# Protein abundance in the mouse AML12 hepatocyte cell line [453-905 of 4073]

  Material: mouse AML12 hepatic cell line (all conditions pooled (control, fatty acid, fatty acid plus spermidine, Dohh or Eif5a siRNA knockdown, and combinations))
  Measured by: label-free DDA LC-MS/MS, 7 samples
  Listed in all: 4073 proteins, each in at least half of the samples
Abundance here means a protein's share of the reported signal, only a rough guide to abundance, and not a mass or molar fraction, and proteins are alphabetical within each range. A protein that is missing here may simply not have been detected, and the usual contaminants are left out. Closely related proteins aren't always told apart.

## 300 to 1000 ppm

| Gene name | Protein name |
| --- | --- |
| Abcc4 | ATP-binding cassette, sub-family C (CFTR/MRP), member 4 |
| Acaa2 | 3-ketoacyl-CoA thiolase, mitochondrial |
| Acadm | Medium-chain specific acyl-CoA dehydrogenase, mitochondrial |
| Acads | Short-chain specific acyl-CoA dehydrogenase, mitochondrial |
| Acat1 | Acetyl-CoA acetyltransferase, mitochondrial |
| Acsf2 | Medium-chain acyl-CoA ligase ACSF2, mitochondrial |
| Adss | Adenylosuccinate synthetase isozyme 2 |
| Aifm1 | Apoptosis-inducing factor 1, mitochondrial |
| Aimp1 | Aminoacyl tRNA synthase complex-interacting multifunctional protein 1 |
| Aldh18a1 | Delta-1-pyrroline-5-carboxylate synthase |
| Alyref | THO complex subunit 4 |
| Anxa1 | Annexin |
| Anxa7 | Annexin |
| Anxa8 | Annexin A8 |
| Ap2b1 | AP complex subunit beta |
| Arcn1 | Coatomer subunit delta |
| Arf5 | ADP-ribosylation factor 5 |
| Arpc3 | Actin-related protein 2/3 complex subunit 3 |
| Atp5d | ATP synthase F1 subunit delta |
| Atp5pb | ATP synthase F(0) complex subunit B1, mitochondrial |
| Atp5po | ATP synthase peripheral stalk subunit OSCP, mitochondrial |
| Atp6v1b2 | Vacuolar proton pump subunit B |
| Atp6v1h | V-type proton ATPase subunit H |
| Bag2 | BAG family molecular chaperone regulator 2 |
| Banf1 | Barrier-to-autointegration factor |
| Bub3 | Mitotic checkpoint protein BUB3 |
| Bzw1 | Basic leucine zipper and W2 domain-containing protein 1 |
| Cacybp | Calcyclin-binding protein |
| Cad | Multifunctional protein CAD |
| Caprin1 | Caprin-1 |
| Capza2 | F-actin-capping protein subunit alpha |
| Cars1 | Cysteine--tRNA ligase, cytoplasmic |
| Cavin1 | Caveolae-associated protein 1 |
| Ccar2 | Cell cycle and apoptosis regulator protein 2 |
| Cdc37 | Hsp90 co-chaperone Cdc37 |
| Cdc5l | Uncharacterized protein |
| Clic4 | Chloride intracellular channel protein 4 |
| Clta | Clathrin light chain |
| Clu | Clusterin |
| Cmpk1 | UMP-CMP kinase |
| Cndp2 | Cytosolic non-specific dipeptidase |
| Copg1 | Coatomer subunit gamma-1 |
| Cox5a | Cytochrome c oxidase subunit 5A, mitochondrial |
| Cox6b1 | Cytochrome c oxidase subunit 6B1 |
| Cpt1a | Carnitine O-palmitoyltransferase |
| Cryz | Quinone oxidoreductase |
| Csde1 | Uncharacterized protein |
| Cse1l | Exportin-2 |
| Cul1 | CULLIN_2 domain-containing protein |
| Dctn1 | Dynactin subunit 1 |
| Dctn2 | Uncharacterized protein |
| Ddost | Dolichyl-diphosphooligosaccharide--protein glycosyltransferase 48 kDa subunit |
| Ddx1 | ATP-dependent RNA helicase DDX1 |
| Ddx6 | Probable ATP-dependent RNA helicase DDX6 |
| Dlat | Dihydrolipoyllysine-residue acetyltransferase component of pyruvate dehydrogenase complex, mitochondrial |
| Dld | Dihydrolipoyl dehydrogenase, mitochondrial |
| Dnpep | Aspartyl aminopeptidase |
| Eci1 | Enoyl-CoA delta isomerase 1, mitochondrial |
| Eif2s1 | Eukaryotic translation initiation factor 2 subunit 1 |
| Eif2s2 | Eukaryotic translation initiation factor 2 subunit 2 |
| Eif3d | Eukaryotic translation initiation factor 3 subunit D |
| Eif3f | Eukaryotic translation initiation factor 3 subunit F |
| Eif3h | Eukaryotic translation initiation factor 3 subunit H |
| Eif4g1 | Eukaryotic translation initiation factor 4 gamma 1 |
| Eif5b | Eukaryotic translation initiation factor 5B |
| Entpd2 | Ectonucleoside triphosphate diphosphohydrolase 2 |
| Farsa | Phenylalanine--tRNA ligase alpha subunit |
| Fhl2 | Uncharacterized protein |
| Fkbp1a | Peptidyl-prolyl cis-trans isomerase FKBP1A |
| Flot1 | Flotillin-1 |
| Fus | RNA-binding protein FUS |
| Galk1 | Galactokinase 1 |
| Gclm | GCS light chain |
| Gcn1 | Stalled ribosome sensor GCN1 |
| Gldc | Glycine dehydrogenase (decarboxylating), mitochondrial |
| Glg1 | Golgi apparatus protein 1 |
| Glrx3 | Glutaredoxin-3 |
| Gnai2 | Guanine nucleotide-binding protein G(i) subunit alpha-2 |
| Gpd1 | Glycerol-3-phosphate dehydrogenase [NAD(+)], cytoplasmic |
| Gpd1l | Glycerol-3-phosphate dehydrogenase 1-like protein |
| Gsta3 | Glutathione S-transferase A3 |
| H1f5 | Hist1h1b protein |
| H2ac21 | Histone H2A type 2-B |
| Hnrnpa0 | Heterogeneous nuclear ribonucleoprotein A0 |
| Hnrnpll | Heterogeneous nuclear ribonucleoprotein L-like |
| Hsd17b10 | 17beta-hydroxysteroid dehydrogenase type 10/short chain L-3-hydroxyacyl-CoA dehydrogenase |
| Hspa4l | Heat shock 70 kDa protein 4L |
| Hsph1 | Heat shock protein 105 kDa |
| Idh3b | Isocitrate dehydrogenase |
| Ilf2 | DZF domain-containing protein |
| Ilf3 | Interleukin enhancer-binding factor 3 |
| Impa1 | Inositol-1-monophosphatase |
| Kars | Lysine--tRNA ligase |
| Kif5b | Kinesin-1 heavy chain |
| Lamp2 | Uncharacterized protein |
| Lap3 | Cytosol aminopeptidase |
| Ldha | L-lactate dehydrogenase |
| Lgals2 | Galectin |
| Lta4h | Leukotriene A-4 hydrolase |
| Macroh2a1 | Core histone macro-H2A.1 |
| Map4 | Microtubule-associated protein 4 |
| Mapre1 | APC-binding protein EB1 |
| Mat2a | S-adenosylmethionine synthase |
| Mcm5 | DNA replication licensing factor MCM5 |
| Mtap | S-methyl-5'-thioadenosine phosphorylase |
| Mthfd1l | Monofunctional C1-tetrahydrofolate synthase, mitochondrial |
| Myef2 | Myelin expression factor 2 |
| Napa | Alpha-soluble NSF attachment protein |
| Ndufa4 | Cytochrome c oxidase subunit NDUFA4 |
| Ndufaf1 | Complex I intermediate-associated protein 30, mitochondrial |
| Ndufs1 | NADH-ubiquinone oxidoreductase 75 kDa subunit, mitochondrial |
| Niban2 | Protein Niban 2 |
| Nsfl1c | NSFL1 cofactor p47 |
| Nt5c | 5'(3')-deoxyribonucleotidase, cytosolic type |
| Nudc | Nuclear migration protein nudC |
| Ogdh | 2-oxoglutarate dehydrogenase complex component E1 |
| Pacsin2 | Protein kinase C and casein kinase substrate in neurons protein 2 |
| Pafah1b1 | Platelet-activating factor acetylhydrolase IB subunit alpha |
| Pafah1b3 | SGNH_hydro domain-containing protein |
| Paics | Bifunctional phosphoribosylaminoimidazole carboxylase/phosphoribosylaminoimidazole succinocarboxamide synthetase |
| Parp1 | Poly [ADP-ribose] polymerase |
| Pdcd4 | Programmed cell death protein 4 |
| Pdhb | Pyruvate dehydrogenase E1 component subunit beta, mitochondrial |
| Pdia6 | Uncharacterized protein |
| Pdlim5 | PDZ and LIM domain protein 5 |
| Pdlim7 | PDZ and LIM domain protein 7 |
| Pepd | Xaa-Pro dipeptidase |
| Pfas | Phosphoribosylformylglycinamidine synthase |
| Pik3ap1 | Phosphoinositide 3-kinase adapter protein 1 |
| Pklr | Pyruvate kinase |
| Plin3 | Perilipin-3 |
| Pls3 | Plastin-3 |
| Plscr1 | Phospholipid scramblase 1 |
| Pnp | Purine nucleoside phosphorylase |
| Prep | Prolyl endopeptidase |
| Psma3 | Proteasome subunit alpha type-3 |
| Psma4 | Proteasome subunit alpha type-4 |
| Psmb2 | Proteasome subunit beta type-2 |
| Psmb5 | Proteasome subunit beta type-5 |
| Psmb6 | Proteasome subunit beta type-6 |
| Psmc1 | 26S proteasome regulatory subunit 4 |
| Psmc5 | AAA domain-containing protein |
| Psmc6 | 26S proteasome regulatory subunit 10B |
| Psmd6 | 26S proteasome non-ATPase regulatory subunit 6 |
| Psmd7 | 26S proteasome non-ATPase regulatory subunit 7 |
| PSME2b | PA28 beta subunit |
| Puf60 | Poly(U)-binding-splicing factor PUF60 |
| Pycr2 | Pyrroline-5-carboxylate reductase |
| Ranbp1 | Ran-specific GTPase-activating protein |
| Ranbp2 | E3 SUMO-protein ligase RanBP2 |
| Rbm14 | RNA-binding protein 14 |
| Rcc2 | Protein RCC2 |
| Rdx | FERM domain-containing protein |
| Rpl13 | Large ribosomal subunit protein eL13 |
| Rpl14 | 60S ribosomal protein L14 |
| Rpl27a | Large ribosomal subunit protein uL15 |
| Rpl29 | Large ribosomal subunit protein eL29 |
| Rpl34 | Large ribosomal subunit protein eL34 |
| Rpl35a | Large ribosomal subunit protein eL33 |
| Rpl37a | Ribosomal protein L37a |
| Rpl38 | Large ribosomal subunit protein eL38 |
| Rpn2 | Dolichyl-diphosphooligosaccharide--protein glycosyltransferase subunit 2 |
| Rps28 | Small ribosomal subunit protein eS28 |
| Rtcb | RNA-splicing ligase RtcB homolog |
| Sae1 | SUMO-activating enzyme subunit 1 |
| Scpep1 | Retinoid-inducible serine carboxypeptidase |
| Selenbp1 | Methanethiol oxidase |
| Septin11 | Septin-11 |
| Septin7 | Septin-7 |
| Septin9 | Septin-9 |
| Serpinb9b | R86 |
| Sf1 | Splicing factor 1 |
| Sf3b2 | Splicing factor 3B subunit 2 |
| Shmt1 | Serine hydroxymethyltransferase, cytosolic |
| Smc3 | Structural maintenance of chromosomes protein 3 |
| Snrnp70 | U1 small nuclear ribonucleoprotein 70 kDa |
| Snrpd3 | Small nuclear ribonucleoprotein Sm D3 |
| Snx2 | Sorting nexin-2 |
| Srsf3 | Serine/arginine-rich splicing factor 3 |
| Srsf7 | Serine/arginine-rich splicing factor 7 |
| Ssrp1 | FACT complex subunit SSRP1 |
| Stmn1 | Stathmin |
| Strap | Serine/threonine kinase receptor associated protein |
| Sucla2 | Succinate-CoA ligase subunit beta |
| Tars1 | Threonine--tRNA ligase 1, cytoplasmic |
| Tecr | Very-long-chain enoyl-CoA reductase |
| Thop1 | Thimet oligopeptidase |
| Thrap3 | Thyroid hormone receptor-associated protein 3 |
| Tmed10 | Transmembrane emp24 domain-containing protein 10 |
| Tnks1bp1 | Tankyrase 1 binding protein 1 |
| Ttll12 | Tubulin--tyrosine ligase-like protein 12 |
| Twf1 | Twinfilin-1 |
| Txndc17 | Thioredoxin domain-containing protein 17 |
| Uba2 | SUMO-activating enzyme subunit 2 |
| Ube2l3 | Ubiquitin-conjugating enzyme E2L 3 |
| Ube2n | Ubiquitin-conjugating enzyme E2 N |
| Uqcrc1 | Uncharacterized protein |
| Uqcrc2 | Cytochrome b-c1 complex subunit 2, mitochondrial |
| Xpnpep1 | Xaa-Pro aminopeptidase 1 |
| Ybx1 | Y-box-binding protein 1 |

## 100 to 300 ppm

| Gene name | Protein |
| --- | --- |
| Abce1 | Uncharacterized protein |
| Acaa1a | 3-ketoacyl-CoA thiolase A, peroxisomal |
| aco1 | Citrate hydro-lyase |
| Acot1 | Acyl-coenzyme A thioesterase 1 |
| Acot9 | Acyl-coenzyme A thioesterase 9, mitochondrial |
| Actbl2 | Beta-actin-like protein 2 |
| Actl6a | Uncharacterized protein |
| Adsl | Adenylosuccinate lyase |
| Ahsa1 | Aha1_N domain-containing protein |
| Ak2 | Adenylate kinase 2, mitochondrial |
| Akap12 | A-kinase anchor protein 12 |
| Akr1c12 | Aldo-keto reductase a |
| Akr1c13 | MKIAA4014 protein |
| Alcam | CD166 antigen |
| Anp32b | Acidic leucine-rich nuclear phosphoprotein 32 family member B |
| Ap1b1 | AP-1 complex subunit beta-1 |
| Ap1g1 | AP-1 complex subunit gamma |
| Api5 | Apoptosis inhibitor 5 |
| Aprt | Adenine phosphoribosyltransferase |
| Arid1a | AT-rich interactive domain-containing protein 1A |
| Asah1 | Ceramidase |
| Asl | Uncharacterized protein |
| Asns | Asparagine synthetase [glutamine-hydrolyzing] |
| Atl3 | Atlastin-3 |
| Atp5me | ATP synthase F(0) complex subunit e, mitochondrial |
| Atxn10 | Ataxin-10 |
| Bax | Uncharacterized protein |
| Bcap31 | B-cell receptor-associated protein |
| Bcl2l13 | Bcl-2-like protein 13 |
| Cab39 | Calcium-binding protein 39 |
| Capza1 | F-actin-capping protein subunit alpha-1 |
| Casp3 | Caspase-3 |
| Cavin2 | Caveolae-associated protein 2 |
| Cbx5 | Chromobox protein homolog 5 |
| Ccar1 | Cell division cycle and apoptosis regulator protein 1 |
| Chchd3 | MICOS complex subunit Mic19 |
| Chd4 | DNA helicase |
| Chordc1 | Cysteine and histidine-rich domain-containing protein 1 |
| Cnot1 | CCR4-NOT transcription complex subunit 1 |
| Cops2 | COP9 signalosome complex subunit 2 |
| Coro1c | Coronin |
| Cotl1 | Cotl1 protein |
| Cox6c | Cytochrome c oxidase subunit 6C |
| Cpsf6 | Cleavage and polyadenylation specificity factor subunit 6 |
| Crk | Adapter molecule crk |
| Ctps1 | CTP synthase 1 |
| Ctsz | Cathepsin Z |
| Cyb5b | Cytochrome b5 heme-binding domain-containing protein |
| Cyfip1 | Cytoplasmic FMR1-interacting protein 1 |
| Ddt | D-dopachrome tautomerase |
| Ddx23 | RNA helicase |
| Ddx39a | RNA helicase |
| Ddx42 | ATP-dependent RNA helicase DDX42 |
| Ddx46 | Probable ATP-dependent RNA helicase DDX46 |
| Dhx29 | ATP-dependent RNA helicase DHX29 |
| Dnaja1 | DnaJ homolog subfamily A member 1 |
| Dnaja2 | DnaJ homolog subfamily A member 2 |
| Dync1li1 | Cytoplasmic dynein 1 light intermediate chain 1 |
| Ech1 | Delta(3,5)-Delta(2,4)-dienoyl-CoA isomerase, mitochondrial |
| Eea1 | Early endosome antigen 1 |
| Eef1d | Elongation factor 1-delta |
| Egfr | Epidermal growth factor receptor |
| Eif3k | Eukaryotic translation initiation factor 3 subunit K |
| Eif4a3 | Eukaryotic initiation factor 4A-III |
| Eif4g2 | Eukaryotic translation initiation factor 4, gamma 2 |
| Eif4h | Eukaryotic translation initiation factor 4H |
| Eif5 | Eukaryotic translation initiation factor 5 |
| Eif6 | Eukaryotic translation initiation factor 6 |
| Epb41l2 | Erythrocyte protein band 4.1-like 2 |
| Eps8l2 | Epidermal growth factor receptor kinase substrate 8-like protein 2 |
| Erh | Enhancer of rudimentary homolog |
| Etf1 | Eukaryotic peptide chain release factor subunit 1 |
| F11r | Junctional adhesion molecule A |
| FAM120A | Constitutive coactivator of PPAR-gamma-like protein 1 |
| Farp1 | FERM, ARHGEF and pleckstrin domain-containing protein 1 |
| fau | 40S ribosomal protein S30 |
| Fblim1 | Filamin-binding LIM protein 1 |
| Fen1 | Flap endonuclease 1 |
| Fhl3 | Four and a half LIM domains protein 3 |
| Fkbp2 | Peptidyl-prolyl cis-trans isomerase FKBP2 |
| Fkbp5 | Peptidyl-prolyl cis-trans isomerase FKBP5 |
| Fubp1 | Far upstream element-binding protein 1 |
| Fubp3 | Far upstream element (FUSE)-binding protein 3 |
| Gaa | Lysosomal alpha-glucosidase |
| Gfus | GDP-4-keto-6-deoxy-D-mannose-3,5-epimerase-4-reductase |
| Glul | Glutamine synthetase |
| Gm20431 | Predicted gene 20431 |
| Gnb2 | Guanine nucleotide-binding protein G(I)/G(S)/G(T) subunit beta-2 |
| Grn | Uncharacterized protein |
| Grpel1 | GrpE protein homolog 1, mitochondrial |
| Gspt1 | Eukaryotic peptide chain release factor GTP-binding subunit ERF3A |
| Gtf2i | General transcription factor II-I |
| H1-0 | Histone H1.0 |
| H1-4 | Histone H1.4 |
| H6pd | GDH/6PGL endoplasmic bifunctional protein |
| Hadh | Hydroxyacyl-coenzyme A dehydrogenase, mitochondrial |
| Hars | Histidine--tRNA ligase, cytoplasmic |
| Hcfc1 | Host cell factor 1 |
| Hk1 | Hexokinase-1 |
| Hmga2 | High mobility group protein HMGI-C |
| Hmgb3 | High mobility group box 3 |
| Hnrnph1 | Heterogeneous nuclear ribonucleoprotein H |
| Hnrnpul1 | Heterogeneous nuclear ribonucleoprotein U-like protein 1 |
| Hsd17b11 | Estradiol 17-beta-dehydrogenase 11 |
| Hsd17b12 | Very-long-chain 3-oxoacyl-CoA reductase |
| Hsd17b4 | Peroxisomal multifunctional enzyme type 2 |
| Huwe1 | HECT-type E3 ubiquitin transferase |
| Iars2 | Isoleucine--tRNA ligase, mitochondrial |
| Igf2bp2 | Insulin-like growth factor 2 mRNA-binding protein 2 |
| Ipo9 | Importin-9 |
| Itga3 | Integrin alpha-3 |
| Itpr3 | Inositol 1,4,5-trisphosphate-gated calcium channel ITPR3 |
| Jup | Junction plakoglobin |
| Lactb2 | Endoribonuclease LACTB2 |
| Lad1 | Ladinin-1 |
| Lgals9 | Galectin-9 |
| Lmo7 | LIM domain only 7 |
| Luc7l2 | Putative RNA-binding protein Luc7-like 2 |
| Luc7l3 | Luc7-like protein 3 |
| Magoh | Protein mago nashi homolog |
| Mapk3 | Mitogen-activated protein kinase 3 |
| Mars1 | Methionine--tRNA ligase, cytoplasmic |
| Mat2b | Methionine adenosyltransferase 2 subunit beta |
| Mfge8 | Uncharacterized protein |
| Mprip | Myosin phosphatase Rho-interacting protein |
| Mtarc2 | Mitochondrial amidoxime reducing component 2 |
| Mtch2 | Uncharacterized protein |
| Mtpn | Myotrophin |
| Myg1 | Melanocyte proliferating gene 1 |
| Myl12a | Myosin, light chain 12A, regulatory, non-sarcomeric |
| Naa15 | N-alpha-acetyltransferase 15, NatA auxiliary subunit |
| Ndufv1 | NADH dehydrogenase [ubiquinone] flavoprotein 1, mitochondrial |
| Nedd8 | Ubiquitin-like protein NEDD8 |
| Nfkb2 | Uncharacterized protein |
| Nherf1 | Na(+)/H(+) exchange regulatory cofactor NHE-RF1 |
| Nipsnap1 | Protein NipSnap homolog 1 |
| Nln | Neurolysin, mitochondrial |
| Nme1 | Nucleoside diphosphate kinase |
| Nolc1 | Nucleolar and coiled-body phosphoprotein 1 |
| Nsf | Vesicle-fusing ATPase |
| Nsun2 | NOL1/NOP2/Sun domain family member 2 |
| Nucb1 | Nucleobindin-1 |
| Nudcd1 | NudC domain-containing protein 1 |
| Nudt21 | Cleavage and polyadenylation specificity factor subunit 5 |
| Nup205 | MKIAA0225 protein |
| Nup93 | Nuclear pore complex protein Nup93 |
| Nutf2 | Nuclear transport factor 2 |
| Ola1 | Obg-like ATPase 1 |
| OTTMUSPWKG00059374 | Irgm1 |
| Pak2 | Serine/threonine-protein kinase PAK 2 |
| Peg3 | Paternally-expressed gene 3 protein |
| Pfdn2 | Prefoldin subunit 2 |
| Pfkl | ATP-dependent 6-phosphofructokinase, liver type |
| Pgls | 6-phosphogluconolactonase |
| Pgm1 | Pgm2 protein |
| Pgrmc1 | Cytochrome b5 heme-binding domain-containing protein |
| Pitpna | Uncharacterized protein |
| Pitrm1 | Presequence protease, mitochondrial |
| Plin2 | Perilipin-2 |
| Plp2 | Proteolipid protein 2 |
| Plxnb2 | Plexin-B2 |
| Polr2a | DNA-directed RNA polymerase II subunit RPB1 |
| Ppp1r12a | Protein phosphatase 1 regulatory subunit 12A |
| Ppp1r7 | Protein phosphatase 1 regulatory subunit 7 |
| Psma2 | Proteasome subunit alpha type |
| Psmb1 | Proteasome subunit beta |
| Psmb3 | Proteasome subunit beta |
| Psmb4 | Proteasome subunit beta type-4 |
| Psmd12 | 26S proteasome non-ATPase regulatory subunit 12 |
| Psmd5 | 26S proteasome non-ATPase regulatory subunit 5 |
| Psme3 | Proteaseome (Prosome, macropain) 28 subunit, 3 |
| Ptma | Uncharacterized protein |
| Purb | Transcriptional regulator protein Pur-beta |
| Pygb | Alpha-1,4 glucan phosphorylase |
| Rab1b | Ras-related protein Rab-1B |
| Raly | RRM domain-containing protein |
| Rangap1 | MKIAA1835 protein |
| Rbbp4 | Histone-binding protein RBBP4 |
| Rbbp7 | Histone-binding protein RBBP7 |
| Rbm25 | RNA-binding protein 25 |
| Rbm39 | Uncharacterized protein |
| Rcc1 | Rcc1 protein |
| Rhoa | Transforming protein RhoA |
| Rpl19 | Ribosomal protein L19 |
| Rpl22 | Ribosomal protein L22 |
| Rpl22l1 | Ribosomal protein eL22-like 1 |
| Rpl23 | Large ribosomal subunit protein uL14 |
| Rpl28 | 60S ribosomal protein L28 |
| Rpl36a-ps1 | Ribosomal protein L36A, pseudogene 1 |
| Rps15 | Small ribosomal subunit protein uS19 |
| Rps26 | 40S ribosomal protein S26 |
| Rps27a | Ubiquitin-ribosomal protein eS31 fusion protein |
| Rtn3 | Reticulon-3 |
| Rtraf | RNA transcription, translation and transport factor protein |
| Samm50 | Sorting and assembly machinery component 50 homolog |
| Sdhb | Succinate dehydrogenase [ubiquinone] iron-sulfur subunit, mitochondrial |
| Sec13 | Protein SEC13 homolog |
| Sec24c | Sec24 related gene family, member C (S. cerevisiae) |
| Sf3a2 | Splicing factor 3A subunit 2 |
| Sf3a3 | Splicing factor 3A subunit 3 |
| Sfxn1 | Sideroflexin-1 |
| Sfxn3 | Sideroflexin-3 |
| Sh3bgrl | SH3 domain-binding glutamic acid-rich-like protein |
| Skp1 | S-phase kinase-associated protein 1 |
| Slc3a2 | Amino acid transporter heavy chain SLC3A2 |
| Slk | Non-specific serine/threonine protein kinase |
| Smc1a | Structural maintenance of chromosomes protein 1A |
| Snap47 | Synaptosomal-associated protein 47 |
| Snrpa1 | U2 small nuclear ribonucleoprotein A' |
| Snrpd1 | Small nuclear ribonucleoprotein Sm D1 |
| Sod2 | Superoxide dismutase [Mn], mitochondrial |
| Sri | Sorcin |
| Srrm1 | Serine/arginine repetitive matrix protein 1 |
| Stk24 | Protein kinase domain-containing protein |
| Sugt1 | Protein SGT1 homolog |
| Supt16 | FACT complex subunit |
| Supt5h | Transcription elongation factor SPT5 |
| Tbca | Tubulin-specific chaperone A |
| Tcea1 | Uncharacterized protein |
| Tcerg1 | Transcription elongation regulator 1 |
| Timm13 | Mitochondrial import inner membrane translocase subunit Tim13 |
| Tkfc | Triokinase/FMN cyclase |
| Tm4sf4 | Transmembrane 4 L6 family member 4 |
| Tm9sf3 | Transmembrane 9 superfamily member |
| Tmem43 | Transmembrane protein 43 |
| Tmod3 | Uncharacterized protein |
| Tnpo1 | Transportin-1 |
| Top1 | DNA topoisomerase 1 |
| Tra2b | Transformer-2 protein homolog beta |
| Trnt1 | CCA tRNA nucleotidyltransferase 1, mitochondrial |
| Tsn | Translin |
| Tspan8 | Tetraspanin-8 |
| Tubb6 | Tubulin beta chain |
| Txndc5 | Thioredoxin domain-containing protein 5 |
| Txnl1 | Thioredoxin-like protein 1 |
| Txnrd1 | Thioredoxin reductase 1, cytoplasmic |
| U2af1 | U2 small nuclear ribonucleoprotein auxiliary factor (U2AF) 1 |
| Uba3 | NEDD8-activating enzyme E1 catalytic subunit |
| Ubap2l | Ubiquitin-associated protein 2-like |
| Ube2d3 | Ubiquitin-conjugating enzyme E2 D3 |
| Ube2i | SUMO-conjugating enzyme UBC9 |
| Ube2k | E2 ubiquitin-conjugating enzyme |
| Ubr4 | E3 ubiquitin-protein ligase UBR4 |
| Uchl3 | Ubiquitin carboxyl-terminal hydrolase isozyme L3 |
| Uggt1 | UDP-glucose:glycoprotein glucosyltransferase 1 |
| Upf1 | Regulator of nonsense transcripts 1 |
| Uso1 | General vesicular transport factor p115 |
| Usp14 | Ubiquitin carboxyl-terminal hydrolase 14 |
| Vamp8 | Vesicle-associated membrane protein 8 |
| Vasp | Vasodilator-stimulated phosphoprotein |
| Vim | Vimentin |
| Vwa5a | von Willebrand factor A domain-containing protein 5A |
| Zyx | Zyxin |